== Efr3b, Protein EFR3 homolog B, Mus musculus [Q6ZQ18] ==

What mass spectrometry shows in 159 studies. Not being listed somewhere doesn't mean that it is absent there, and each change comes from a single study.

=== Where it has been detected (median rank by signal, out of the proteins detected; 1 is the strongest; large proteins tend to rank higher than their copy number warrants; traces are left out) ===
- thalamus	#1200 of 8800 (1 study)
- primary neurons	#1500 of 9200 (1 study)
- cerebral cortex	#1300 of 5600 (12 studies, middle half 1000 to 1700)
- prefrontal cortex	#1300 of 5600 (4 studies, 920 to 2100)
- spinal cord	#1400 of 5300 (2 studies, 540 to 2300)
- striatum	#1600 of 6100 (6 studies, 800 to 1700)
- brain	#1500 of 5600 (37 studies, middle half 1200 to 1800)
- frontal cortex	#1600 of 5400 (2 studies, 1400 to 1700)
- hypothalamus	#1700 of 6300 (5 studies, 1300 to 2600)
- corpus callosum	#1600 of 5100 (2 studies, 1300 to 1900)
- ventral tegmental area	#1300 of 3200 (1 study)
- mixed forebrain culture	#1400 of 3300 (1 study)
- nucleus accumbens	#1500 of 3600 (2 studies, 1300 to 1800)
- hippocampus	#1700 of 4500 (34 studies, middle half 1200 to 2100)
- cortex	#1900 of 5400 (2 studies, 1400 to 2400)
- olfactory bulb	#1900 of 5200 (2 studies)
- cerebellum	#2100 of 5700 (8 studies, middle half 1800 to 2500)
- medial prefrontal cortex	#1400 of 2400 (1 study)
- cerebral microvessels	#1400 of 2300 (1 study)
- hippocampal neurons	#2600 of 7300 (2 studies, 2000 to 3100)
- cultured hippocampal neurons	#2300 of 4400 (1 study)
- glomerular endothelial cells	#2200 of 4000 (1 study)
- cortical neurons	#2900 of 6500 (4 studies, 2200 to 4000)
- dentate gyrus	#2200 of 3800 (2 studies, 1700 to 2800)
- retina	#2900 of 6100 (3 studies, 2200 to 3900)
- IMG microglial cells	#3600 of 8100 (1 study)
- brain endothelial cells	#2800 of 4900 (4 studies, 2000 to 3100)
- gonadal white adipocytes	#3500 of 7600 (1 study)
- heart	#3100 of 5900 (1 study)
- kidney glomerulus	#4400 of 8800 (1 study)
- glomeruli	#4900 of 9700 (1 study)
- mini-oocytes	#3900 of 6000 (1 study)
- dorsal root ganglion	#4400 of 7600 (2 studies, 3600 to 5300)
- brown adipose tissue	#4900 of 7900 (1 study)
- MIN6 cells	#5100 of 8300 (1 study)
- forebrain	#5000 of 7600 (1 study)
- sciatic nerve	#4900 of 7000 (3 studies, 4300 to 4900)
- visceral adipose tissue	#6100 of 8700 (1 study)

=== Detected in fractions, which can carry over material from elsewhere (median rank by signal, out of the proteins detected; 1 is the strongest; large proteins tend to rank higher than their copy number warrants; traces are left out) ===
- forebrain, integral membranes	#240 of 1900 (1 study)
- cerebral cortex, synaptic fraction	#260 of 1700 (1 study)
- brain, membranes	#410 of 3900 (3 studies, 260 to 970)
- striatum, synaptosomes	#660 of 7800 (1 study)
- cerebral cortex, synaptoneurosomes	#860 of 8600 (1 study)
- striatum synaptosomes, synaptosomes	#580 of 2500 (1 study)
- brain, synaptic vesicles	#640 of 3100 (1 study)
- cerebral cortex, synaptosomes	#950 of 6400 (2 studies, 860 to 1000)
- hippocampus, FACS-sorted mossy fiber synaptosomes	#620 of 2400 (1 study)
- brain, synaptoneurosomes	#820 of 4300 (1 study)
- striatum, synaptic membranes	#650 of 2400 (1 study)
- brain, extracellular vesicles	#630 of 2100 (1 study)
- prefrontal cortex, synaptic membranes	#800 of 3100 (1 study)
- hippocampus, synaptic membranes	#800 of 2900 (1 study)
- hippocampus, synaptosomes	#1100 of 5000 (3 studies, 920 to 1100)
- brain endothelial cells, extracellular vesicles	#1200 of 4900 (1 study)
- brain microvessels, microvascular fragments	#2400 of 9100 (1 study)
- cerebral cortex, cytosol	#2400 of 8200 (1 study)

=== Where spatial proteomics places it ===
- plasma membrane	cortical neurons

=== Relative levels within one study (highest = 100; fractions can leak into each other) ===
- brain 100, kidney 27, liver 20
- brain 100, liver 29, kidney 26
- brain 100, small intestine 21, lung 17
- dorsal spinal cord 100, sciatic nerve 40, dorsal root ganglion 26

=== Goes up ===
- Compound 27 Elovl1 inhibitor (7 days) vs vehicle — membrane fraction of bone marrow cells from INR leukemic mice co-cultured with bone marrow endothelial cells — 2.2-fold (n=3)
- 4 weeks vs 1 week of age — brain of C57BL/6J mice — 2.8-fold (n=9)

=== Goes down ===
- LPS (24 h) vs untreated, in wild type cells — immortalized adult-derived mouse microglial (IMG) cells — 1.6-fold (n=3)

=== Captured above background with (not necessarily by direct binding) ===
- astrocyte TurboID endfoot pull-down vs tdTomato control pull-down, both PBS-injected — streptavidin pull-downs of biotinylated proteins from isolated cortical blood vessels of adult mice with astrocyte-specific AAV expression — quantified only in TurboID PBS (n=3)
- astrocyte TurboID endfoot pull-down vs tdTomato control pull-down, both LPS-injected — streptavidin pull-downs of biotinylated proteins from isolated cortical blood vessels of adult mice with astrocyte-specific AAV expression — quantified only in TurboID LPS (n=3)

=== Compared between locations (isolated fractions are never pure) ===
- isolated brain endothelial cells vs full brain tissue — Mus musculus — 2-fold lower (n=4)
- dorsal spinal cord vs dorsal root ganglia — Mus musculus — 3.8-fold higher (n=6)
- kidney vs brain — Mus musculus — 3.7-fold lower (n=2)
- kidney vs brain — Mus musculus — 3.9-fold lower (n=2)
- liver vs brain — Mus musculus — 5.1-fold lower (n=2)
- liver vs brain — Mus musculus — 3.5-fold lower (n=2)
- mesangial cells vs endothelial cells — Mus musculus — quantified only in endothelial (n=5)
- nucleus vs whole cell input — mouse neural stem cells — 2.1-fold higher (n=4)

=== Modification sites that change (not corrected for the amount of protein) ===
- S216 phosphorylation (Q6ZQ18): TrkC D240A;D242A knock-in vs wild type — cortex of 4-6 week-old mice — 1.6-fold lower (n=4)
- S689 phosphorylation (Q6ZQ18): TrkC D240A;D242A knock-in vs wild type — hippocampus of 4-week-old mice — 1.5-fold higher (n=4)
- S709 phosphorylation (Q6ZQ18): TrkC D240A;D242A knock-in vs wild type — cortex of 4-6 week-old mice — 1.4-fold higher (n=4)